Proteins in the oral secretion of Spodoptera exigua larvae reared on artificial diet [1-215 of 431]

Oral secretion was collected from the mouths of fifth-instar beet armyworm caterpillars (Spodoptera exigua) reared from hatching on a laboratory artificial diet, with secretions of ten larvae pooled per sample. Caterpillar oral secretion is largely regurgitated gut fluid mixed with saliva. It carries digestive enzymes and molecules that plants can sense as signs of herbivore attack, as well as effectors that may dampen plant defences.

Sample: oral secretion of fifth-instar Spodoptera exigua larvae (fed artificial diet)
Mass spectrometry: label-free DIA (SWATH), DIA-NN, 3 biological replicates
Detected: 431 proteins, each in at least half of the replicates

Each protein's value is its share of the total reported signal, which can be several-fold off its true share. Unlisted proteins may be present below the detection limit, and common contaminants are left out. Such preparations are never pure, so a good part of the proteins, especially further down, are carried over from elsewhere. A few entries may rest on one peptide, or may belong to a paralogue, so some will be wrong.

Gene or accession,Accession,Name,Amount (%),Detected in
HW555_011384,A0A835L1P3,Peptidase S1 domain-containing protein,5.8,3/3
HW555_001501,A0A835GSB2,Peptidase S1 domain-containing protein,5.8,3/3
HW555_012115,A0A835G844,Peptidase S1 domain-containing protein,5.5,3/3
HW555_001549,A0A835GPZ4,Peptidase S1 domain-containing protein,5.2,3/3
HW555_008241,A0A835GBG1,Peptidase S1 domain-containing protein,5,3/3
SFRICE_006521,A0A2H1VCC5,SFRICE_006521,4,3/3
HF086_005963,A0A835GLH1,trypsin,3.7,3/3
HW555_004593,A0A835L635,Peptidase S1 domain-containing protein,3.6,3/3
HW555_000322,A0A835GRX4,Peptidase S1 domain-containing protein,2.6,3/3
HW555_006854,A0A835L5Y2,Peptidase M14 domain-containing protein,2.5,3/3
HW555_011383,A0A835KYW7,trypsin,2.2,3/3
HSC70,A0A7S6RMB6,Endoplasmic reticulum chaperone BIP,2.1,3/3
HW555_003756,A0A835GNN2,GH18 domain-containing protein,2,2/3
HW555_001359,A0A835GPM4,Lipase domain-containing protein,1.8,3/3
SFRICE_033095,A0A2H1X112,SFRICE_033095,1.5,3/3
HW555_001492,A0A835L7X2,Peptidase S1 domain-containing protein,1.3,3/3
SFRICE_002989,A0A2H1W3T9,SFRICE_002989,1.3,3/3
C7FF06,C7FF06,Chymotrypsin-like protein,1.2,3/3
HW555_001000,A0A835GUZ7,NodB homology domain-containing protein,1.1,3/3
HW555_008340,A0A835GF96,Cysteine proteinase inhibitor,1.1,3/3
HW555_009636,A0A835GCL2,Uncharacterized protein,1.1,3/3
HW555_003513,A0A835GNC5,Peptidase S1 domain-containing protein,1,3/3
HW555_006869,A0A835L5V6,Peptidase M14 domain-containing protein,0.96,3/3
HF086_003685,A0A835GF34,MD-2-related lipid-recognition domain-containing protein,0.95,3/3
I0B5W2,I0B5W2,REPAT42,0.93,3/3
HW555_001494,A0A835L8T6,Peptidase S1 domain-containing protein,0.8,3/3
HW555_001499,A0A835GRZ5,Peptidase S1 domain-containing protein,0.76,3/3
REPAT,A0A8E4Q928,REPAT,0.76,3/3
HW555_011545,A0A835L0H0,Uncharacterized protein,0.72,3/3
B3F884,B3F884,trypsin,0.71,3/3
HW555_010927,A0A835G6D0,Fungal protease inhibitor-1,0.67,3/3
HW555_006834,A0A835L5Y9,Apolipophorin,0.64,3/3
HW555_001805,A0A835GRT5,Uncharacterized protein,0.59,3/3
SFRICE005206.2,A0A0X9HJY6,Collagenase,0.58,3/3
HW555_013172,A0A835G5T4,Lipase domain-containing protein,0.56,3/3
HW555_001357,A0A835GQW8,Lipase domain-containing protein,0.56,3/3
HW555_000689,A0A835GU81,Peptidase S1 domain-containing protein,0.54,3/3
HW555_004088,A0A835GM65,Uncharacterized protein,0.54,3/3
HW555_002568,A0A835GMS5,Peptidase S1 domain-containing protein,0.53,3/3
HW555_011386,A0A835L4N6,Peptidase S1 domain-containing protein,0.51,3/3
HW555_011031,A0A835G652,Uncharacterized protein,0.46,3/3
HW555_008240,A0A835GEQ7,Peptidase S1 domain-containing protein,0.41,3/3
dsRNase1,A0A7D3SQB8,DNA/RNA non-specific endonuclease,0.41,3/3
HW555_013574,A0A835G1E5,Sucrose-6-phosphate hydrolase,0.41,3/3
HW555_008665,A0A835GCK8,DsRNase,0.4,3/3
HW555_004087,A0A835GKV0,Uncharacterized protein,0.39,3/3
HW555_003301,A0A835GLR7,beta-glucosidase,0.38,3/3
HW555_010588,A0A835G9K4,Peptidase C45 hydrolase domain-containing protein,0.37,3/3
HW555_006369,A0A835GJ98,Serpin domain-containing protein,0.37,3/3
I0B5W6,I0B5W6,REPAT46,0.32,3/3
HW555_007957,A0A835GDW0,Peptidase S1 domain-containing protein,0.31,2/3
A0A023NGF8,A0A023NGF8,Polyprotein,0.31,3/3
I0B5T5,I0B5T5,REPAT15,0.29,3/3
HW555_010706,A0A835GAR1,ZP domain-containing protein,0.29,3/3
HW555_006136,A0A835GJ86,NADP-dependent oxidoreductase domain-containing protein,0.28,3/3
repat2,B7SWS8,REPAT2,0.26,3/3
HW555_013025,A0A835G5G7,Glucose-methanol-choline oxidoreductase N-terminal domain-containing protein,0.24,3/3
HW555_010060,A0A835G7S3,Inter-alpha-trypsin inhibitor heavy chain H4-like,0.23,3/3
HW555_001497,A0A835GU18,Peptidase S1 domain-containing protein,0.23,3/3
HW555_009658,A0A835G8S7,Uncharacterized protein,0.23,3/3
HW555_001498,A0A835GQG9,Peptidase S1 domain-containing protein,0.22,3/3
HW555_004443,A0A835GJ80,succinate dehydrogenase,0.22,3/3
HW555_011385,A0A835L010,Peptidase S1 domain-containing protein,0.21,3/3
A0A7L7S9E5,A0A7L7S9E5,,0.21,3/3
HW555_001495,A0A835LFA9,Peptidase S1 domain-containing protein,0.21,3/3
HW555_010526,A0A835G717,C-type lectin domain-containing protein,0.21,3/3
HW555_008012,A0A835GF60,Uncharacterized protein,0.2,3/3
A0A0M4MZ77,A0A0M4MZ77,tyrosinase,0.2,3/3
A0A2G3DAP6,A0A2G3DAP6,,0.2,3/3
HW555_001671,A0A835L8L0,Uncharacterized protein,0.19,3/3
A0A2G3ACF6,A0A2G3ACF6,,0.18,3/3
HW555_005529,A0A835GJJ6,CN hydrolase domain-containing protein,0.18,3/3
D6BNT9,D6BNT9,Glucose-6-phosphate isomerase,0.16,3/3
HW555_005397,A0A835GGM4,Carboxylesterase type B domain-containing protein,0.16,3/3
HW555_009156,A0A835L2S3,Venom dipeptidyl peptidase 4,0.16,3/3
HW555_008605,A0A835GAT4,Vitellogenin domain-containing protein,0.15,3/3
HW555_009649,A0A835L1M2,Uncharacterized protein,0.15,3/3
HF086_015882,A0A835GEE4,Peptidase S1 domain-containing protein,0.15,3/3
HF086_010079,A0A835GJ17,Nucleoside diphosphate kinase,0.15,3/3
HW555_005975,A0A835L423,Uncharacterized protein,0.15,3/3
I0B5T0,I0B5T0,REPAT10,0.14,3/3
HW555_004161,A0A835L6D5,Serpin domain-containing protein,0.14,3/3
I0B5V9,I0B5V9,REPAT39,0.14,3/3
HW555_002570,A0A835GP90,Peptidase S1 domain-containing protein,0.14,3/3
A0A2G3C3B1,A0A2G3C3B1,,0.14,2/3
SFRICE_007833,A0A2H1VYC8,SFRICE_007833,0.14,3/3
HW555_009513,A0A835GBT2,transketolase,0.13,3/3
HW555_003874,A0A835GJ91,Ferritin,0.13,3/3
HW555_008600,A0A835L4B5,Alkaline phosphatase,0.13,3/3
Ins1,A0A835G359,Insecticyanin 1,0.13,3/3
HW555_002569,A0A835GMR8,Peptidase S1 domain-containing protein,0.13,3/3
HW555_001894,A0A835L8H5,Lipase domain-containing protein,0.12,3/3
HW555_011034,A0A835L0Z4,Uncharacterized protein,0.12,3/3
HW555_014072,A0A835G4F4,Uncharacterized protein,0.11,3/3
HW555_013460,A0A835KZS4,Peptidase S1 domain-containing protein,0.11,3/3
I0B5T1,I0B5T1,REPAT11,0.11,3/3
SFRICE_010709,A0A2H1VG23,Aminopeptidase N,0.1,3/3
SFRICE042002.2,A0A2H1W4N7,SFRICE024199.2,0.1,3/3
SFRICE_004608,A0A2H1W0N8,SFRICE_004608,0.1,3/3
HW555_008309,A0A835GDA2,Peptidase S1 domain-containing protein,0.1,3/3
A0A077S7C3,A0A077S7C3,,0.098,3/3
HW555_013091,A0A835G5C7,Lipase domain-containing protein,0.097,3/3
HF086_000122,A0A835GCZ0,S-(hydroxymethyl)glutathione dehydrogenase,0.096,3/3
HW555_012448,A0A835G559,Peptidoglycan-recognition protein,0.096,2/3
HW555_011489,A0A835L0I4,Cadherin domain-containing protein,0.093,3/3
A7L8D1,A7L8D1,tyrosinase,0.092,2/3
SFRICE_006889,A0A2H1W7K8,folate gamma-glutamyl hydrolase,0.091,3/3
HW555_003873,A0A835GMH3,Ferritin,0.09,3/3
HW555_010638,A0A835G934,Creatinase N-terminal domain-containing protein,0.088,3/3
HW555_007753,A0A835GGD7,Uncharacterized protein,0.085,3/3
HW555_012606,A0A835G695,Lipocalin/cytosolic fatty-acid binding domain-containing protein,0.084,3/3
SPLIT_LOCUS12024,I0B5X1,REPAT32,0.084,3/3
HW555_008301,A0A835GEA1,Lipase,0.081,3/3
HW555_003512,A0A835GJV8,Peptidase S1 domain-containing protein,0.079,3/3
HF086_017979,A0A835L4N4,Catalase,0.079,3/3
HW555_001358,A0A835GSD4,Lipase domain-containing protein,0.078,3/3
HW555_003315,A0A835GLM2,Uncharacterized protein,0.077,3/3
HW555_009332,A0A835L0V9,Glucose-methanol-choline oxidoreductase N-terminal domain-containing protein,0.076,3/3
HW555_000072,A0A835GRV1,Alpha-amylase,0.075,3/3
HW555_000319,A0A835GUF7,Peptidase S1 domain-containing protein,0.075,3/3
A0A3G2ST65,A0A3G2ST65,Hemolin,0.074,3/3
HW555_001360,A0A835GSR7,Lipase domain-containing protein,0.074,3/3
HW555_012120,A0A835G691,apyrase,0.073,3/3
HF086_014249,A0A835G8G6,Uncharacterized protein,0.071,3/3
HW555_011934,A0A835G4G5,MD-2-related lipid-recognition domain-containing protein,0.07,3/3
HW555_002366,A0A835GNB6,L-dopachrome isomerase,0.07,3/3
HW555_001491,A0A835LAD2,Peptidase S1 domain-containing protein,0.069,3/3
HW555_004700,A0A835GJN1,Beta-galactosidase,0.068,2/3
HW555_011964,A0A835KZH3,Acetyl-CoA hydrolase,0.067,3/3
HW555_008908,A0A835GD26,Glucosylceramidase,0.067,3/3
HW555_009279,A0A835L200,beta-fructofuranosidase,0.066,3/3
SFRICE_019009,A0A2H1VYG5,SFRICE_019009,0.065,3/3
HW555_005507,A0A835GHU6,NADP-dependent oxidoreductase domain-containing protein,0.064,3/3
HW555_009946,A0A835L310,DUF1907 domain-containing protein,0.064,3/3
HW555_005971,A0A835GG43,Arylphorin,0.062,3/3
D2KHJ0,D2KHJ0,Trehalase,0.061,3/3
HW555_006855,A0A835L459,Peptidase M14 domain-containing protein,0.061,3/3
HW555_001733,A0A835GSP0,Methionine-rich storage protein,0.06,2/3
HW555_008015,A0A835GDX5,Aminopeptidase,0.06,3/3
HW555_005156,A0A835GKC5,Serpin domain-containing protein,0.06,3/3
HW555_009663,A0A835L3B7,Uncharacterized protein,0.06,3/3
HW555_002642,A0A835GQI2,beta-glucosidase,0.06,3/3
HW555_004949,A0A835L7V6,EGF-like domain-containing protein,0.06,2/3
HW555_009230,A0A835GCF0,Uncharacterized protein,0.058,3/3
HF086_003135,H9BBE7,"Cytochrome b-c1 complex subunit Rieske, mitochondrial",0.058,3/3
HW555_004400,A0A835GL50,Peptidase M14 domain-containing protein,0.057,3/3
HW555_006055,A0A835L6T7,Transferrin,0.055,3/3
SFRICE_001959,A0A2H1W0A8,Hemolin,0.055,3/3
SFRICE_034459,A0A2H1VIC7,SFRICE_034459,0.054,3/3
HW555_009659,A0A835GA76,Uncharacterized protein,0.054,3/3
HW555_011952,A0A835G8F5,Lipase domain-containing protein,0.053,3/3
HW555_011509,A0A835G556,Carboxylic ester hydrolase,0.051,3/3
H9IW77,H9IW77,,0.05,3/3
A0A1U8HD83,A0A1U8HD83,,0.049,2/3
HW555_008374,A0A835GEF1,Protein disulfide-isomerase,0.048,2/3
HF086_008649,A0A835L504,Dihydrolipoyl dehydrogenase,0.048,3/3
A0A2G3CTI8,A0A2G3CTI8,,0.048,2/3
HW555_003354,A0A835L9E0,Fibrillar collagen NC1 domain-containing protein,0.048,3/3
HW555_011183,A0A835L0U3,alpha-glucosidase,0.048,2/3
A7UME2,A7UME2,,0.048,3/3
HW555_013072,A0A835KZ05,apyrase,0.048,3/3
HW555_007897,A0A835L4X9,NodB homology domain-containing protein,0.047,3/3
HW555_011854,A0A835G8N8,thioredoxin-disulfide reductase (NADPH),0.047,3/3
HW555_013090,A0A835G470,Lipase domain-containing protein,0.045,3/3
A8QVZ5,A8QVZ5,Repat4,0.043,3/3
HW555_014259,A0A835G1A9,Glucose-methanol-choline oxidoreductase N-terminal domain-containing protein,0.042,3/3
HW555_003916,A0A835GPA4,Phenoloxidase-activating factor 2,0.042,2/3
SFRICE017772.2,A0A2H1V0M7,SFRICE017772.2,0.042,3/3
HW555_008606,A0A835GC94,Vitellogenin,0.042,3/3
HW555_009489,A0A835GC92,Uncharacterized protein,0.042,3/3
HW555_000234,A0A835GWW7,Peptidase M1 leukotriene A4 hydrolase/aminopeptidase C-terminal domain-containing protein,0.041,3/3
HW555_001896,A0A835GSD2,Lipase domain-containing protein,0.041,3/3
HW555_003535,A0A835L959,Alkaline phosphatase,0.04,3/3
HW555_006157,A0A835GFK7,Uncharacterized protein,0.038,3/3
HW555_006853,A0A835L371,Peptidase M14 domain-containing protein,0.036,3/3
A0A172MAS3,A0A172MAS3,Polycalin,0.036,3/3
HW555_010238,A0A835GAV4,Zinc carboxypeptidase A 1,0.036,3/3
HW555_005492,A0A835GHT7,"Fatty acid-binding protein, muscle",0.036,3/3
HW555_009113,A0A835GDN6,Lipase domain-containing protein,0.035,3/3
HW555_008016,A0A835L3V5,Aminopeptidase N,0.034,3/3
HW555_010312,A0A835L2P0,Peptidase M14 domain-containing protein,0.034,3/3
HW555_007108,A0A835GFU1,Uncharacterized protein,0.034,3/3
HW555_003394,A0A835L9B3,Hemolin,0.034,3/3
HW555_004779,A0A835GMG0,Neutral ceramidase,0.034,3/3
HW555_009592,A0A835L6M0,Uncharacterized protein,0.034,2/3
HF086_006991,A0A835LCX1,Triosephosphate isomerase,0.033,3/3
SFRICE_012024,A0A2H1VIZ6,SFRICE_012024,0.033,2/3
HW555_011791,A0A835G6Y4,Glucose-methanol-choline oxidoreductase N-terminal domain-containing protein,0.033,3/3
HW555_013662,A0A835G583,Glucosidase II subunit alpha,0.032,3/3
HW555_008745,A0A835L2G0,Carboxylesterase type B domain-containing protein,0.032,2/3
HW555_006652,A0A835GFR0,Angiotensin-converting enzyme,0.032,3/3
PH,Q01586,Polyhedrin,0.032,2/3
HW555_011121,A0A835G9G7,Aspartate aminotransferase,0.032,3/3
HW555_000749,A0A835GUC0,Yellow-d,0.031,3/3
HW555_008631,A0A835GEJ3,Serine hydroxymethyltransferase,0.031,2/3
HW555_005525,A0A835LB09,Glucose-methanol-choline oxidoreductase N-terminal domain-containing protein,0.031,2/3
apn2,Q4G6A4,Aminopeptidase,0.03,3/3
A0A2G2YVL9,A0A2G2YVL9,,0.03,2/3
HW555_003966,A0A835GJY9,Kazal-like domain-containing protein,0.03,3/3
HW555_012512,A0A835G6Y7,Trehalase,0.03,3/3
I6SN86,I6SN86,SP2,0.029,3/3
HW555_006068,A0A835L5R1,NADP-dependent oxidoreductase domain-containing protein,0.029,3/3
HF086_017770,A0A835L9W7,ATP synthase subunit alpha,0.029,2/3
HF086_005540,A0A835LB92,Proteasome subunit alpha type,0.029,3/3
Q0VIL7,Q0VIL7,chitinase,0.029,3/3
HW555_010181,A0A835G9B4,Bleomycin hydrolase,0.029,3/3
HW555_003312,A0A835GKJ3,Cytosol aminopeptidase domain-containing protein,0.027,3/3
SFRICE_030342,A0A2H1WV48,SFRICE_030342,0.027,2/3
HW555_005175,A0A835GJP7,Dipeptidyl peptidase 3,0.026,2/3
HW555_004484,A0A835GME4,Gamma-glutamyl transpeptidase,0.026,3/3
HW555_003081,A0A835L6G2,FAD-binding PCMH-type domain-containing protein,0.026,3/3
HW555_012747,A0A835L0F3,Uncharacterized protein,0.025,3/3
HW555_010481,A0A835G9U0,Retinoid-inducible serine carboxypeptidase,0.025,3/3
A0A1U8HET9,A0A1U8HET9,,0.025,3/3
HW555_006134,A0A835L4U1,NADP-dependent oxidoreductase domain-containing protein,0.024,3/3

Serine peptidases of the S1 family, annotated as trypsins, chymotrypsins or unnamed S1-domain proteins, fill most of the top of the list, alongside M14 carboxypeptidases, lipases and a GH18 chitinase-like protein. This mix of digestive enzymes reflects the midgut origin of much of the secretion. Many proteins carry only automatic annotations transferred from related Spodoptera genomes.